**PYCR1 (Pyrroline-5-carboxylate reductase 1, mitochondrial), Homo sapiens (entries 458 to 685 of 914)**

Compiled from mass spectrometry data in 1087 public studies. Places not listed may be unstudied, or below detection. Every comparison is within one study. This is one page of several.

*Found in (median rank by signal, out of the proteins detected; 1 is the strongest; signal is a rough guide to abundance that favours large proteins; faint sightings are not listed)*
HPAC cells; #1400 of 2400 (3 studies, 1400 to 2800)
A431/CCKBR cells; #1700 of 3500 (1 study)
stem cell-derived cardiomyocyte aggregates; #1800 of 4000 (1 study)
induced neurons; #2200 of 5900 (5 studies, 900 to 2200)
fibroblasts (Homo sapiens with Murine respirovirus); #2400 of 7300 (1 study)
Tig120 fibroblasts; #1700 of 3500 (1 study)
Capan-2 cells; #1400 of 2400 (3 studies, 1100 to 1500)
U251 cells; #2300 of 6600 (2 studies, 2300 to 2400)
MCF10A cells; #2300 of 6300 (7 studies, 1400 to 3600)
N/TERT keratinocytes; #2000 of 4700 (1 study)
A673 cells; #2200 of 5900 (2 studies, 1900 to 2500)
HGEK-16 gingival keratinocytes; #1600 of 3100 (1 study)
lung microvascular endothelial cells; #1900 of 4600 (1 study)
intestinal epithelial cell monolayers; #2100 of 5500 (1 study)
2102Ep cells; #1600 of 3200 (1 study)
GAMG cells; #2500 of 7000 (2 studies, 2100 to 2800)
MAST109 cells; #2800 of 8700 (1 study)
Caki-2 cells; #1700 of 3300 (1 study)
SK-MEL-147 cells; #2700 of 8000 (1 study)
cancer cell lines; #2400 of 6600 (1 study)
iPSC-derived dopaminergic neurons; #2800 of 8800 (1 study)
HLE-B3 cells; #2100 of 4600 (1 study)
HEK293 Flp-In cells; #2800 of 8400 (1 study)
MFM223 and MDA-MB-231 cells; #2600 of 6900 (1 study)
ARPE-19 cells; #2500 of 6600 (2 studies, 2200 to 2800)
NALM-6 cells; #2800 of 8100 (1 study)
Mast97 cells; #2900 of 8700 (1 study)
tumor pericytes; #2300 of 5600 (1 study)
TIG-3 cells; #2600 of 6700 (1 study)
BxPC-3 cells; #1800 of 3300 (3 studies, 1100 to 1800)
TEX cells; #2600 of 6800 (1 study)
HBLAK cells; #1600 of 2400 (1 study)
telencephalic organoids; #2400 of 5900 (1 study)
kidney organoids; #2100 of 4200 (1 study)
hematopoietic stem cells; #1900 of 3500 (1 study)
pancreatic islets; #2400 of 5800 (2 studies, 2100 to 2800)
SQ20B cells; #1800 of 3200 (1 study)
endothelial colony forming cells; #2900 of 8300 (1 study)
ECRF24 cells; #1900 of 3300 (1 study)
THP-1 cells; #2500 of 5900 (12 studies, middle half 2000 to 2800)
PC-3 and PC-3M cells; #1700 of 2600 (1 study)
H1944 cells; #1700 of 2700 (1 study)
CD4+ CAR-T cells; #2400 of 5100 (1 study)
patient-derived glioblastoma cells; #2100 of 4100 (1 study)
breast cell lines; #1600 of 2300 (1 study)
MOLT-4 cells; #2500 of 5600 (2 studies, 2300 to 2700)
OCI-AML5 cells; #2600 of 5900 (1 study)
BLM cells; #2900 of 7700 (1 study)
aortic smooth muscle cells; #2500 of 5300 (1 study)
bile duct; #2300 of 4600 (1 study)
SW1710 cells; #1700 of 2500 (1 study)
BT-549 cells; #2600 of 5900 (4 studies, 1600 to 3900)
PL45 cells; #1700 of 2500 (1 study)
rectal cancer; #2200 of 4000 (1 study)
A549 cells (Homo sapiens with Simian adenovirus Y25 with Severe acute respiratory syndrome coronavirus 2); #2800 of 6400 (1 study)
SCC-25 cells; #2000 of 3300 (1 study)
Panc 10.05 cells; #2600 of 5500 (1 study)
SKOV3-IP1 cells; #2800 of 6300 (1 study)
AML cells; #2800 of 6200 (2 studies, 2100 to 3400)
T-REx-293 cells; #3000 of 7100 (2 studies, 2900 to 3000)
H226 cells; #2000 of 3100 (1 study)
frontal lobe; #1900 of 3000 (1 study)
NCI-H292 cells; #2700 of 6000 (1 study)
iPSC-derived retinal pigment epithelium; #3100 of 7600 (1 study)
cancer-associated fibroblasts; #2900 of 6700 (2 studies, 2700 to 3100)
SNU-423 cells; #2900 of 6600 (1 study)
SET-2 cells; #2800 of 5900 (1 study)
HL-60 cells; #2700 of 5700 (3 studies, 960 to 3700)
pericytes; #2900 of 6500 (1 study)
MOLT-16 cells; #2100 of 3400 (1 study)
monocyte-derived macrophages; #2900 of 6300 (2 studies, 2300 to 3500)
OCI-AML3 cells; #2400 of 4300 (3 studies, 1600 to 2500)
pancreatic cancer cell lines; #2200 of 3500 (1 study)
SK-MEL-239 cells; #2500 of 4700 (1 study)
sperm; #2500 of 4500 (2 studies, 1900 to 3100)
DKFZ-BT66 cells; #2800 of 5700 (1 study)
skin; #2000 of 3000 (1 study)
SCC13 cells; #2400 of 4400 (1 study)
NB4 cells; #2900 of 6000 (1 study)
MDA-MB-231-LM2 cells; #2800 of 5600 (1 study)
MelJuSo cells; #2700 of 5000 (2 studies, 2100 to 3200)
brain; #2800 of 5500 (2 studies, 2100 to 3500)
UM-UC-3 cells; #2400 of 4100 (2 studies, 1800 to 3100)
liver; #2600 of 4600 (3 studies, 1300 to 3000)
AGS cells; #2800 of 5300 (3 studies, 2300 to 3700)
melanoma; #3300 of 7300 (3 studies, 210 to 4200)
HEK293A cells; #2600 of 4400 (1 study)
HSC-6 cells; #2200 of 3200 (1 study)
renal proximal tubular epithelial cells (Homo sapiens with BK polyomavirus); #3400 of 7500 (1 study)
renal proximal tubular epithelial cells; #3400 of 7500 (1 study)
A549-hACE2 cells (Homo sapiens with Severe acute respiratory syndrome coronavirus 2); #3200 of 6700 (1 study)
pericytes (Homo sapiens with Human immunodeficiency virus 1 with Severe acute respiratory syndrome coronavirus 2); #3200 of 6500 (1 study)
AC16 cells (Homo sapiens with Severe acute respiratory syndrome coronavirus 2); #2600 of 4400 (1 study)
transplanted colon organoids; #2700 of 4700 (1 study)
BeWo b30 cells; #2500 of 4000 (1 study)
HaCaT cells; #3400 of 7100 (4 studies, 1400 to 3800)
iPSC-derived neuronal cells; #3500 of 7600 (1 study)
HFFF-TERT fibroblasts (Homo sapiens with human cytomegalovirus); #3100 of 5800 (1 study)
1BR3-hTERT cells; #3500 of 7400 (1 study)
Burkitt lymphoma tumor; #2800 of 4900 (1 study)
pericytes (Homo sapiens with Severe acute respiratory syndrome coronavirus 2); #3300 of 6500 (1 study)
A549-hACE2 cells; #3400 of 6700 (1 study)
pheochromocytoma cells; #2500 of 3600 (1 study)
esophagus; #3200 of 5900 (2 studies, 3000 to 3400)
OCI-AML2 cells; #2800 of 4400 (1 study)
EOL-1 cells; #3200 of 5900 (1 study)
HK-2 cells (Homo sapiens with Severe acute respiratory syndrome coronavirus 2); #2800 of 4300 (1 study)
urothelial cells (Homo sapiens with BK polyomavirus); #3700 of 7500 (1 study)
jejunal mucosa; #3400 of 6400 (1 study)
SEM cells; #3900 of 8100 (1 study)
urothelial cells; #3700 of 7500 (1 study)
skin tumor; #3500 of 6500 (1 study)
T-ALL cells; #3100 of 4800 (2 studies, 1100 to 5100)
iPSC-derived neural cells; #4100 of 8300 (1 study)
retinal pigment epithelium; #3800 of 7100 (1 study)
skin organoid epidermis; #3800 of 7100 (1 study)
metastatic pancreatic ductal adenocarcinoma tumor; #3800 of 7000 (1 study)
ovarian clear cell carcinoma cells; #3600 of 6100 (1 study)
Flp-In 293 cells; #4100 of 7700 (1 study)
HaCaT cells (Homo sapiens with Human alphaherpesvirus 1); #3600 of 5800 (1 study)
mobilized peripheral blood CD34+ cells; #4300 of 8300 (1 study)
THP-1 macrophages; #3900 of 6300 (2 studies, 3200 to 4500)
blastocyst; #3700 of 5800 (1 study)
leukemic stem/progenitor cells; #4400 of 7800 (1 study)
pancreatic neuroendocrine neoplasm; #4200 of 7000 (1 study)
craniopharyngioma; #3600 of 5300 (1 study)
THP-1 macrophages (Homo sapiens with Vaccinia virus); #4300 of 7200 (1 study)
colon goblet cells; #4200 of 6800 (1 study)
pelvis bone marrow; #3700 of 5500 (1 study)
head and neck squamous cell carcinoma tumor; #4900 of 9200 (1 study)
peripheral blood leukemia cells; #3900 of 5600 (1 study)
organotypic epidermis; #4300 of 6700 (1 study)
CD8+ CAR-T cells; #4200 of 6400 (1 study)
EBC-1 cells; #4600 of 7100 (1 study)
LM2 cells; #4800 of 7400 (1 study)
OCI-Ly1 cells; #5500 of 7900 (1 study)
iPSC-derived macrophages; #6100 of 9100 (1 study)

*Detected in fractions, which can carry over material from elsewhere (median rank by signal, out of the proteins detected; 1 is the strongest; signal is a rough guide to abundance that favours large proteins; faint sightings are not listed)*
HD-MB03 cells, nucleus; #46 of 2200 (1 study)
K562 cells, mitochondria; #86 of 3100 (1 study)
K562 cells, mitochondria soluble fraction; #73 of 2200 (1 study)
U2OS cells, mitochondria; #80 of 2100 (1 study)
SH-SY5Y cells, mitochondria; #120 of 3000 (1 study)
fibroblasts, mitochondria; #120 of 2300 (1 study)
U2OS cells, mitochondrial membranes; #160 of 3600 (1 study)
U2OS cells, mitochondria-enriched membranes; #170 of 3900 (1 study)
fibroblasts, mitochondria-enriched membranes; #150 of 3100 (1 study)
HAP1 cells, mitochondria; #150 of 2700 (1 study)
HEK293T cells, gel filtration complex fractions; #130 of 1500 (1 study)
HCT116 cells, mitochondria; #160 of 1900 (2 studies, 66 to 250)
HCT116 cells, nucleus; #320 of 3100 (4 studies, 120 to 330)
glioblastoma cells, mitochondria-associated membranes; #560 of 7500 (1 study)
SH-SY5Y cells, extracellular neuromelanin-like granules; #290 of 1900 (1 study)
NCI-H358 cells in decellularized lung scaffold, extracellular matrix extract (Homo sapiens with Rattus norvegicus); #380 of 3000 (1 study)
MDA-MB-231 cells, nucleus; #510 of 4600 (1 study)
HEK293T cells, mitochondria; #410 of 2800 (3 studies, 34 to 520)
HEK293 cells, nucleoplasm; #470 of 3700 (2 studies, 410 to 540)
MOLM-13 cells, mitochondria; #380 of 2100 (1 study)
LAPC-4 cells, extracellular vesicles; #630 of 5600 (1 study)
NCCIT cells, membranes; #490 of 3400 (1 study)
HEK293 cells, mitochondria; #610 of 5200 (4 studies, 280 to 1200)
HEK293F cells, microsomes; #500 of 3500 (1 study)
IMR-90 cells, insoluble fraction; #730 of 7300 (1 study)
HAP1 cells, nucleus; #420 of 2400 (1 study)
HCT116 cells, membranes; #480 of 3100 (2 studies, 470 to 480)
RPMI 8226 cells, cell surface; #490 of 2900 (2 studies, 410 to 560)
Caco-2 cells, membranes; #470 of 2600 (1 study)
HCT116 cells, cytoplasm; #500 of 3000 (2 studies, 290 to 720)
L363 cells, cell surface; #500 of 3000 (1 study)
MIA PaCa-2 cells, membranes; #440 of 2300 (1 study)
K562 cells, mitochondria insoluble fraction; #510 of 2700 (1 study)
kidney organoids, cellular fraction; #630 of 4100 (1 study)
IMR-5 cells, plasma membrane; #700 of 4500 (1 study)
C91/PL cells, virions (Homo sapiens with Human T-lymphotropic virus 1); #500 of 2100 (1 study)
LNCaP cells, extracellular vesicles; #680 of 3800 (1 study)
trophectoderm stem cells, nanovesicles; #500 of 2100 (1 study)
rhabdomyosarcoma cells, membranes; #740 of 4500 (1 study)
lung adenocarcinoma cell lines, membranes; #520 of 2200 (1 study)
umbilical vein endothelial cells, mitochondria; #600 of 2900 (1 study)
U2OS cells, microtubule-enriched residue; #600 of 2800 (1 study)
pancreatic stellate cells, cell surface; #470 of 1800 (1 study)
umbilical vein endothelial cells, mitochondria (Homo sapiens with Acinetobacter baumannii); #580 of 2600 (1 study)
iPSC-derived cardiac fibroblast matrix, decellularized extracellular matrix; #880 of 5700 (1 study)
AMO-1 cells, cell surface; #640 of 3000 (2 studies, 480 to 800)
engineered vascular tissue, ECM-enriched extract (guanidine); #1000 of 7800 (1 study)
MCF7 cells, membrane and organelle fraction; #520 of 1800 (1 study)
iPSC-derived cortical neurons, insoluble fraction; #720 of 3200 (1 study)
MDA-MB-231 cells, membranes; #830 of 4300 (1 study)
ARH-77 cells, cell surface; #640 of 2500 (1 study)
HEK293 cells, polysome fractions 11-20; #640 of 2300 (1 study)
HEK293F cells, nucleus; #960 of 5100 (1 study)
neuroblastoma xenograft, plasma membrane; #910 of 4300 (1 study)
MDS-L cells, nucleus; #700 of 2400 (1 study)
fibroblasts, organelles; #1200 of 6700 (1 study)
kidney organoids, extracellular matrix; #880 of 3500 (1 study)
P493-6 cells, membranes; #780 of 2700 (1 study)
BLaER1 cells, chromatin; #1100 of 4800 (1 study)
HEK293 cells, polysome fractions 9-10; #840 of 2900 (1 study)
U2OS cells, nucleus; #910 of 3100 (1 study)
fibroblasts, organelles (Homo sapiens with Murine respirovirus); #1400 of 6700 (1 study)
fibroblasts, nucleus; #1400 of 6600 (1 study)
NGP cells, plasma membrane; #1400 of 5500 (1 study)
fibroblasts, nucleus (Homo sapiens with Murine respirovirus); #1600 of 6600 (1 study)

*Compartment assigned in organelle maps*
mitochondrion; U2OS cells, NCI-H1975 cells, Flp-In 293 cells, MRC-5 cells, HFFF2 cells, fibroblasts, HEK293 cells, SGBS adipocytes, THP-1 cells, CFBE41o- cells, A549 cells

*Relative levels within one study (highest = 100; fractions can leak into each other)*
bone cancer cell lines 100, prostate cancer cell lines 92, biliary tract cancer cell lines 85, endometrium cancer cell lines 82, down to haematopoietic and lymphoid cancer cell lines 27
ABC-1 cells 100, RERF-LC-KJ cells 99, PC-3 cells 18
hCMEC/D3 cells plasma membrane 100, hCMEC/D3 cells crude membranes 88, HBMEC/ciB cells plasma membrane 30, HBMEC/ciB cells crude membranes 23
HCC1419 cells 100, T47D cells 82, MDA-MB-157 cells 70, HCC38 cells 49, down to BT-20 cells 41
HCC2157 cells 100, SUM185PE cells 48, MDA-MB-453 cells 42, MDA-MB-231 cells 40, down to MDA-MB-468 cells 29
hepatic stellate cells 100, liver sinusoidal endothelial cells 39, hepatocytes 2, Kupffer cells 1
A-498 cells 100, ECRF24 cells 27, ACHN cells 26, Caki-1 cells 21, down to Caki-2 cells 19
BV-173 cells cell surface 100, SEM cells cell surface 73, EBV B lymphoblastoid cells cell surface 70, RS4;11 cells cell surface 44, down to TOM-1 cells cell surface 21
HL-60 cells 100, PLB-985 cells 80, KG-1 cells 57, ME-1 cells 54, down to OCI-AML2 cells 3
G-361 cells 100, A375 cells 86, SH-4 cells 81, SK-MEL-3 cells 78, down to SK-MEL-1 cells 40
TANOUE cells 100, ALL-PO cells 94, KARPAS-45 cells 79, MN-60 cells 74, down to REH cells 16
KYSE-270 cells 100, SU.86.86 cells 96, COR-L24 cells 88, TT cells 45
Caco-2 cells membranes 100, SK-BR-3 cells membranes 48, PNT2 cells membranes 20
NUGC cells 100, MKN cells 32, HFE cells 4
iPSC-derived endothelial cells 100, induced pluripotent stem cells 69, HUVEC 26
fractions of trophectoderm stem cells: nanovesicles 100, whole 23
SK-N-AS cells 100, HEK293T cells 95, Jurkat cells 90, CAL-33 cells 25
HCT116 cells 100, U2OS cells 90, RPE1 cells 42, HEK293T cells 33
HepG2 cells 100, SNU-387 cells 66, PLC/PRF/5 cells 56, SNU-182 cells 33, down to HLE cells 1
K562 cells 100, NCI-H2030 cells 47, MCF7 cells 34, LPS141 cells 26, down to BLM cells 10
SW1990 cells 100, PANC-1 cells 99, MIA PaCa-2 cells 78, AsPC-1 cells 70, down to HPAC cells 46
LNCaP cells 100, HepG2 cells 32, MCF7 cells 26, K562 cells 16, down to HEK293 cells 4
HepG2 cells 100, SNU-387 cells 67, PLC/PRF/5 cells 56, SNU-182 cells 33, down to HLE cells 1
NCI-H1437 cells culture medium 100, NCI-H23 cells culture medium 60, NCI-H1975 cells culture medium 30
GIN28 cells 100, astrocytes 61, GIN31 cells 51, GIN8 cells 19